**POLD3 DNA polymerase delta subunit 3 in Gallus gallus [Q5ZK28]**

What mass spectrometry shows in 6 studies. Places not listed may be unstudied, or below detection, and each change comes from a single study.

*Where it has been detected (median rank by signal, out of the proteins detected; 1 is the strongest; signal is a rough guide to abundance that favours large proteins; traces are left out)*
* bursa of Fabricius (Gallus gallus with Reticuloendotheliosis virus); rank 1100 of 5600 (1 study)
* DT40 cells; rank 2400 of 5100 (2 studies, 2200 to 2700)
* midbrain; rank 2700 of 5800 (1 study)
* chondrogenic micromass culture; rank 3100 of 5900 (1 study)
* brain; rank 4000 of 6300 (1 study)

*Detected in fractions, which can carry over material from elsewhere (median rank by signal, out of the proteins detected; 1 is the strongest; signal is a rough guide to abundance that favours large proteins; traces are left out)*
* DT40 cells, chromatin; rank 550 of 4200 (1 study)

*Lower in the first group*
* day 15 vs day 1 of chondrogenic culture — chondrogenic micromass cultures from chicken embryonic limb bud chondroprogenitor cells — quantified only in Day 1 (n=3)
* day 6 vs day 1 of chondrogenic culture — chondrogenic micromass cultures from chicken embryonic limb bud chondroprogenitor cells — 2.9-fold (n=3)